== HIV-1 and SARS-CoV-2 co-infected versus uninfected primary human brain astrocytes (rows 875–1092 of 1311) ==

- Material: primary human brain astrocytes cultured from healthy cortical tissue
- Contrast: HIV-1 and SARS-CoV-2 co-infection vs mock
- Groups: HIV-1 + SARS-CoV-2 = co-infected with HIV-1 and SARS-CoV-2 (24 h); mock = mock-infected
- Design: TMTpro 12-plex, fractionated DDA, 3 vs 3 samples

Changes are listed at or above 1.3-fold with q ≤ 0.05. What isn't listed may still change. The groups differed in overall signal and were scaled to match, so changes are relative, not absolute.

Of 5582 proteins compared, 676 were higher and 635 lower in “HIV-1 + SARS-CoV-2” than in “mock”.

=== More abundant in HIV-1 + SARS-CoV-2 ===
gene	protein_name	factor	consistent_replicates	q
ZMYND8	MYND-type zinc finger-containing chromatin reader ZMYND8	1.4-fold	3/3	0.04
FOXK1	Forkhead box protein K1	1.4-fold	3/3	0.01
ILF3	Interleukin enhancer-binding factor 3	1.4-fold	3/3	0.01
PDIA3	Protein disulfide-isomerase A3	1.4-fold	3/3	0.04
NDUFAF4	NADH dehydrogenase [ubiquinone] 1 alpha subcomplex assembly factor 4	1.4-fold	3/3	0.02
NDUFS8	NADH dehydrogenase [ubiquinone] iron-sulfur protein 8, mitochondrial	1.4-fold	3/3	0.01
IMMT	MICOS complex subunit MIC60	1.4-fold	3/3	0.01
CHAMP1	Chromosome alignment-maintaining phosphoprotein 1	1.4-fold	3/3	0.01
GTF2I	General transcription factor II-I	1.4-fold	3/3	0.01
MRPL17	Large ribosomal subunit protein bL17m	1.4-fold	3/3	0.01
RFX5	DNA-binding protein RFX5	1.4-fold	3/3	0.02
NDUFB6	NADH dehydrogenase [ubiquinone] 1 beta subcomplex subunit 6	1.4-fold	3/3	0.02
EMILIN1	EMILIN-1	1.4-fold	3/3	0.02
BRI3BP	BRI3-binding protein	1.4-fold	3/3	0.04
NDUFS4	NADH dehydrogenase [ubiquinone] iron-sulfur protein 4, mitochondrial	1.4-fold	3/3	0.04
TKT	Transketolase	1.4-fold	3/3	0.04
CHERP	Calcium homeostasis endoplasmic reticulum protein	1.4-fold	3/3	0.01
FMNL1	Formin-like protein 1	1.4-fold	3/3	0.04
GTF2E1	General transcription factor IIE subunit 1	1.4-fold	3/3	0.01
SNRPB2	U2 small nuclear ribonucleoprotein B''	1.4-fold	3/3	0.01
HMGXB4	HMG domain-containing protein 4	1.4-fold	3/3	0.04
PDSS1	All trans-polyprenyl-diphosphate synthase PDSS1	1.4-fold	3/3	0.02
SLC44A1	Choline transporter-like protein 1	1.4-fold	3/3	0.02
C1orf198	Uncharacterized protein C1orf198	1.4-fold	3/3	0.03
SURF6	Surfeit locus protein 6	1.4-fold	3/3	0.02
POLB	DNA polymerase beta	1.4-fold	3/3	0.03
NUP58	Nucleoporin p58/p45	1.4-fold	3/3	0.01
CNTLN	Centlein	1.4-fold	3/3	0.02
COX4I1	Cytochrome c oxidase subunit 4 isoform 1, mitochondrial	1.4-fold	3/3	0.02
POLR1C	DNA-directed RNA polymerases I and III subunit RPAC1	1.4-fold	3/3	0.02
ATRX	Transcriptional regulator ATRX	1.4-fold	3/3	0.01
ZNF512B	Zinc finger protein 512B	1.4-fold	3/3	0.03
TRA2A	Transformer-2 protein homolog alpha	1.4-fold	3/3	0.01
MIX23	Protein MIX23	1.4-fold	3/3	0.01
SRP14	Signal recognition particle 14 kDa protein	1.4-fold	3/3	0.02
KHDC4	KH homology domain-containing protein 4	1.4-fold	3/3	0.03
C1QBP	Complement component 1 Q subcomponent-binding protein, mitochondrial	1.4-fold	3/3	0.03
SPAG1	Sperm-associated antigen 1	1.4-fold	3/3	0.05
SPTBN2	Spectrin beta chain, non-erythrocytic 2	1.4-fold	3/3	0.05
NCBP3	Nuclear cap-binding protein subunit 3	1.4-fold	3/3	0.03
SFPQ	Splicing factor, proline- and glutamine-rich	1.4-fold	3/3	0.02
EXOSC6	Exosome complex component MTR3	1.4-fold	3/3	0.02
UQCRB	Cytochrome b-c1 complex subunit 7	1.4-fold	3/3	0.02
PPIG	Peptidyl-prolyl cis-trans isomerase G	1.4-fold	3/3	0.01
MMGT1	ER membrane protein complex subunit 5	1.4-fold	3/3	0.02
ZNF185	Zinc finger protein 185	1.4-fold	3/3	0.02
CLIC2	Chloride intracellular channel protein 2	1.4-fold	3/3	0.03
EMC7	Endoplasmic reticulum membrane protein complex subunit 7	1.4-fold	3/3	0.01
MAPT	Microtubule-associated protein tau	1.4-fold	3/3	0.01
TMED1	Transmembrane emp24 domain-containing protein 1	1.4-fold	3/3	0.02
HDGFL2	Hepatoma-derived growth factor-related protein 2	1.4-fold	3/3	0.01
SMNDC1	Survival of motor neuron-related-splicing factor 30	1.4-fold	3/3	0.01
CHD1	Chromodomain-helicase-DNA-binding protein 1	1.4-fold	3/3	0.03
FUBP1	Far upstream element-binding protein 1	1.4-fold	3/3	0.01
MAD1L1	Mitotic spindle assembly checkpoint protein MAD1	1.4-fold	3/3	0.02
TPP1	Tripeptidyl-peptidase 1	1.4-fold	3/3	0.02
HNRNPC	Heterogeneous nuclear ribonucleoproteins C1/C2	1.4-fold	3/3	0.04
CHP1	Calcineurin B homologous protein 1	1.4-fold	3/3	0.01
SRSF10	Serine/arginine-rich splicing factor 10	1.4-fold	3/3	0.02
TSPAN6	Tetraspanin-6	1.4-fold	3/3	0.02
SPEN	Msx2-interacting protein	1.4-fold	3/3	0.02
MRPL53	Large ribosomal subunit protein mL53	1.4-fold	3/3	0.02
WAPL	Wings apart-like protein homolog	1.4-fold	3/3	0.02
ALPL	Alkaline phosphatase, tissue-nonspecific isozyme	1.4-fold	3/3	0.03
MRPS28	Small ribosomal subunit protein bS1m	1.4-fold	3/3	0.01
DNAJA1	DnaJ homolog subfamily A member 1	1.4-fold	3/3	0.03
PPHLN1	Periphilin-1	1.4-fold	3/3	0.01
DHX40	Probable ATP-dependent RNA helicase DHX40	1.4-fold	3/3	0.03
GABPB1	GA-binding protein subunit beta-1	1.4-fold	3/3	0.05
PAM16	Mitochondrial import inner membrane translocase subunit TIM16	1.4-fold	3/3	0.03
CD9	CD9 antigen	1.4-fold	3/3	0.05
ENO3	Beta-enolase	1.4-fold	3/3	0.02
STMN1	Stathmin	1.4-fold	3/3	0.04
CTDP1	RNA polymerase II subunit A C-terminal domain phosphatase	1.4-fold	3/3	0.03
DNAJC19	Mitochondrial import inner membrane translocase subunit TIM14	1.4-fold	3/3	0.02
BRD8	Bromodomain-containing protein 8	1.4-fold	3/3	0.03
PACSIN3	Protein kinase C and casein kinase substrate in neurons protein 3	1.4-fold	3/3	0.02
TRIM24	Transcription intermediary factor 1-alpha	1.4-fold	3/3	0.02
STMN3	Stathmin-3	1.4-fold	3/3	0.03
AUH	Methylglutaconyl-CoA hydratase, mitochondrial	1.4-fold	3/3	0.03
TMEM9	Proton-transporting V-type ATPase complex assembly regulator TMEM9	1.4-fold	3/3	0.03
VMA12	Vacuolar ATPase assembly protein VMA12	1.4-fold	3/3	0.03
IK	Protein Red	1.4-fold	3/3	0.02
PRDM16	Histone-lysine N-methyltransferase PRDM16	1.4-fold	3/3	0.04
UBL5	Ubiquitin-like protein 5	1.4-fold	3/3	0.02
HSPA5	Endoplasmic reticulum chaperone BiP	1.4-fold	3/3	0.03
ATP5ME	ATP synthase F(0) complex subunit e, mitochondrial	1.4-fold	3/3	0.02
NID2	Nidogen-2	1.4-fold	3/3	0.04
GPM6B	Neuronal membrane glycoprotein M6-b	1.4-fold	3/3	0.04
RBM26	RNA-binding protein 26	1.4-fold	3/3	0.02
PDHX	Pyruvate dehydrogenase protein X component, mitochondrial	1.4-fold	3/3	0.02
DIDO1	Death-inducer obliterator 1	1.4-fold	3/3	0.02
ACBD5	Acyl-CoA-binding domain-containing protein 5	1.4-fold	3/3	0.02
ABCC1	Multidrug resistance-associated protein 1	1.4-fold	3/3	0.02
MRPL55	Large ribosomal subunit protein mL55	1.4-fold	3/3	0.03
XRCC1	DNA repair protein XRCC1	1.4-fold	3/3	0.02
FAS	Tumor necrosis factor receptor superfamily member 6	1.4-fold	3/3	0.04
VEZF1	Vascular endothelial zinc finger 1	1.4-fold	3/3	0.05
TRMT6	tRNA (adenine(58)-N(1))-methyltransferase non-catalytic subunit TRM6	1.4-fold	3/3	0.02
LGALS3BP	Galectin-3-binding protein	1.4-fold	3/3	0.02
COQ8B	Atypical kinase COQ8B, mitochondrial	1.4-fold	3/3	0.04
SEZ6L2	Seizure 6-like protein 2	1.4-fold	3/3	0.02
ADCY7	Adenylate cyclase type 7	1.4-fold	3/3	0.04
CHMP1B	Charged multivesicular body protein 1b	1.4-fold	3/3	0.02
CPSF6	Cleavage and polyadenylation specificity factor subunit 6	1.4-fold	3/3	0.01
PHF5A	PHD finger-like domain-containing protein 5A	1.4-fold	3/3	0.01
PLIN2	Perilipin-2	1.4-fold	3/3	0.02
GGT1	Glutathione hydrolase 1 proenzyme	1.4-fold	3/3	0.05
ZC3H11A	Zinc finger CCCH domain-containing protein 11A	1.4-fold	3/3	0.03

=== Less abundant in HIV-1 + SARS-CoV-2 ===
gene	name	factor	consistent_replicates	q
YWHAH	14-3-3 protein eta	1.4-fold	3/3	0.03
SNX17	Sorting nexin-17	1.4-fold	3/3	0.02
DPP9	Dipeptidyl peptidase 9	1.4-fold	3/3	0.01
FAM98A	Protein FAM98A	1.4-fold	3/3	0.02
MFSD10	Major facilitator superfamily domain-containing protein 10	1.4-fold	3/3	0.02
GDI2	Rab GDP dissociation inhibitor beta	1.4-fold	3/3	0.02
UBE3C	Ubiquitin-protein ligase E3C	1.4-fold	3/3	0.02
DDX60	Probable ATP-dependent RNA helicase DDX60	1.4-fold	3/3	0.02
RAB6C	Ras-related protein Rab-6C	1.4-fold	3/3	0.04
SNTB2	Beta-2-syntrophin	1.4-fold	3/3	0.02
GNB4	Guanine nucleotide-binding protein subunit beta-4	1.4-fold	3/3	0.03
EIF2A	Eukaryotic translation initiation factor 2A	1.4-fold	3/3	0.01
EML4	Echinoderm microtubule-associated protein-like 4	1.4-fold	3/3	0.03
FAM120A	Constitutive coactivator of PPAR-gamma-like protein 1	1.4-fold	3/3	0.02
AP1S1	AP-1 complex subunit sigma-1A	1.4-fold	3/3	0.02
RIC8A	Chaperone Ric-8A	1.4-fold	3/3	0.03
WASHC5	WASH complex subunit 5	1.4-fold	3/3	0.02
STK38	Serine/threonine-protein kinase 38	1.4-fold	3/3	0.02
AAK1	AP2-associated protein kinase 1	1.4-fold	3/3	0.02
EEF2	Elongation factor 2	1.4-fold	3/3	0.02
ARFGEF1	Brefeldin A-inhibited guanine nucleotide-exchange protein 1	1.4-fold	3/3	0.03
TBC1D23	TBC1 domain family member 23	1.4-fold	3/3	0.02
EXOC8	Exocyst complex component 8	1.4-fold	3/3	0.02
LAMC3	Laminin subunit gamma-3	1.4-fold	3/3	0.03
MAN1B1	Endoplasmic reticulum mannosyl-oligosaccharide 1,2-alpha-mannosidase	1.4-fold	3/3	0.01
ATL3	Atlastin-3	1.4-fold	3/3	0.02
SEC11A	Signal peptidase complex catalytic subunit SEC11A	1.4-fold	3/3	0.02
NPC2	NPC intracellular cholesterol transporter 2	1.4-fold	3/3	0.03
CCT7	T-complex protein 1 subunit eta	1.4-fold	3/3	0.02
MEAK7	MTOR-associated protein MEAK7	1.4-fold	3/3	0.04
NMT1	Glycylpeptide N-tetradecanoyltransferase 1	1.4-fold	3/3	0.02
LRSAM1	E3 ubiquitin-protein ligase LRSAM1	1.4-fold	3/3	0.04
PMVK	Phosphomevalonate kinase	1.4-fold	3/3	0.04
TAGLN2	Transgelin-2	1.4-fold	3/3	0.02
RPL18A	Large ribosomal subunit protein eL20	1.4-fold	3/3	0.02
LARS1	Leucine--tRNA ligase, cytoplasmic	1.4-fold	3/3	0.02
SMURF2	E3 ubiquitin-protein ligase SMURF2	1.4-fold	3/3	0.04
GLIPR1	Glioma pathogenesis-related protein 1	1.4-fold	3/3	0.05
RPN2	Dolichyl-diphosphooligosaccharide--protein glycosyltransferase subunit 2	1.4-fold	3/3	0.02
ANO10	Anoctamin-10	1.4-fold	3/3	0.03
RAPH1	Ras-associated and pleckstrin homology domains-containing protein 1	1.4-fold	3/3	0.02
PLXND1	Plexin-D1	1.4-fold	3/3	0.02
PRKAA1	5'-AMP-activated protein kinase catalytic subunit alpha-1	1.4-fold	3/3	0.02
PPP3CC	Serine/threonine-protein phosphatase 2B catalytic subunit gamma isoform	1.4-fold	3/3	0.03
TRIM5	Tripartite motif-containing protein 5	1.4-fold	3/3	0.03
ABCD3	ATP-binding cassette sub-family D member 3	1.4-fold	3/3	0.02
RAB4A	Ras-related protein Rab-4A	1.4-fold	3/3	0.03
GBF1	Golgi-specific brefeldin A-resistance guanine nucleotide exchange factor 1	1.4-fold	3/3	0.03
CRMP1	Dihydropyrimidinase-related protein 1	1.4-fold	3/3	0.04
ABLIM3	Actin-binding LIM protein 3	1.4-fold	3/3	0.03
SLC12A9	Solute carrier family 12 member 9	1.4-fold	3/3	0.02
QARS1	Glutamine--tRNA ligase	1.4-fold	3/3	0.02
FN3K	Fructosamine-3-kinase	1.4-fold	3/3	0.05
CAMK2G	Calcium/calmodulin-dependent protein kinase type II subunit gamma	1.4-fold	3/3	0.05
EPRS1	Bifunctional glutamate/proline--tRNA ligase	1.4-fold	3/3	0.02
RPL8	Large ribosomal subunit protein uL2	1.4-fold	3/3	0.02
EIF2B5	Translation initiation factor eIF2B subunit epsilon	1.4-fold	3/3	0.02
CNDP2	Cytosolic non-specific dipeptidase	1.4-fold	3/3	0.02
FRMD6	FERM domain-containing protein 6	1.4-fold	3/3	0.03
TES	Testin	1.4-fold	3/3	0.03
MAN2A1	Alpha-mannosidase 2	1.4-fold	3/3	0.03
GSS	Glutathione synthetase	1.4-fold	3/3	0.02
ELMOD2	ELMO domain-containing protein 2	1.4-fold	3/3	0.02
SERAC1	Protein SERAC1	1.4-fold	3/3	0.04
NUMB	Protein numb homolog	1.4-fold	3/3	0.02
NT5C2	Cytosolic purine 5'-nucleotidase	1.4-fold	3/3	0.02
PDCD6IP	Programmed cell death 6-interacting protein	1.4-fold	3/3	0.02
COG1	Conserved oligomeric Golgi complex subunit 1	1.4-fold	3/3	0.02
ZFYVE1	Zinc finger FYVE domain-containing protein 1	1.4-fold	3/3	0.02
SKP1	S-phase kinase-associated protein 1	1.4-fold	3/3	0.02
MARS1	Methionine--tRNA ligase, cytoplasmic	1.4-fold	3/3	0.03
SLC25A6	ADP/ATP translocase 3	1.4-fold	3/3	0.02
TMEM104	Transmembrane protein 104	1.4-fold	3/3	0.04
ATOX1	Copper transport protein ATOX1	1.4-fold	3/3	0.04
EZR	Ezrin	1.4-fold	3/3	0.03
AP2M1	AP-2 complex subunit mu	1.4-fold	3/3	0.02
NFATC2IP	NFATC2-interacting protein	1.4-fold	3/3	0.04
ATP6V1B2	V-type proton ATPase subunit B, brain isoform	1.4-fold	3/3	0.02
SEC24C	Protein transport protein Sec24C	1.4-fold	3/3	0.02
ALG9	Alpha-1,2-mannosyltransferase ALG9	1.4-fold	3/3	0.02
TUBGCP2	Gamma-tubulin complex component 2	1.4-fold	3/3	0.02
SLC27A3	Long-chain fatty acid transport protein 3	1.4-fold	3/3	0.04
PEPD	Xaa-Pro dipeptidase	1.4-fold	3/3	0.05
RBP1	Retinol-binding protein 1	1.4-fold	3/3	0.02
ARCN1	Coatomer subunit delta	1.4-fold	3/3	0.03
RPL15	Large ribosomal subunit protein eL15	1.4-fold	3/3	0.03
SEC23IP	SEC23-interacting protein	1.4-fold	3/3	0.03
ACBD3	Golgi resident protein GCP60	1.4-fold	3/3	0.04
HK1	Hexokinase-1	1.4-fold	3/3	0.03
SPG21	Maspardin	1.4-fold	3/3	0.05
UGDH	UDP-glucose 6-dehydrogenase	1.4-fold	3/3	0.04
AGO3	Protein argonaute-3	1.3-fold	3/3	0.04
CCT4	T-complex protein 1 subunit delta	1.3-fold	3/3	0.02
PPP1R13L	RelA-associated inhibitor	1.3-fold	3/3	0.02
RPL13A	Large ribosomal subunit protein uL13	1.3-fold	3/3	0.02
ADRM1	Proteasomal ubiquitin receptor ADRM1	1.3-fold	3/3	0.02
DAAM1	Disheveled-associated activator of morphogenesis 1	1.3-fold	3/3	0.03
DMXL1	DmX-like protein 1	1.3-fold	3/3	0.04
RECQL	ATP-dependent DNA helicase Q1	1.3-fold	3/3	0.04
GGCX	Vitamin K-dependent gamma-carboxylase	1.3-fold	3/3	0.02
SLC38A7	Sodium-coupled neutral amino acid transporter 7	1.3-fold	3/3	0.04
PFKL	ATP-dependent 6-phosphofructokinase, liver type	1.3-fold	3/3	0.03
NDUFS7	NADH dehydrogenase [ubiquinone] iron-sulfur protein 7, mitochondrial	1.3-fold	3/3	0.02
POMT2	Protein O-mannosyl-transferase 2	1.3-fold	3/3	0.05
TMEM14C	Transmembrane protein 14C	1.3-fold	3/3	0.04
TBC1D2B	TBC1 domain family member 2B	1.3-fold	3/3	0.04
TPP2	Tripeptidyl-peptidase 2	1.3-fold	3/3	0.02
CCT6A	T-complex protein 1 subunit zeta	1.3-fold	3/3	0.02
SEC13	Protein SEC13 homolog	1.3-fold	3/3	0.03